**Oryctolagus cuniculus Carnitine palmitoyltransferase 2 (CPT2)**

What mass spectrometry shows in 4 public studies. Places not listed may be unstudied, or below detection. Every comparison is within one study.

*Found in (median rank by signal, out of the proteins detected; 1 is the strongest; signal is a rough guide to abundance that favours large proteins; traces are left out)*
- heart left ventricle | rank 350 of 4300 (1 study)
- liver (Oryctolagus cuniculus with Rabbit haemorrhagic disease virus) | rank 330 of 1200 (1 study)
- liver | rank 370 of 800 (3 studies, 320 to 400)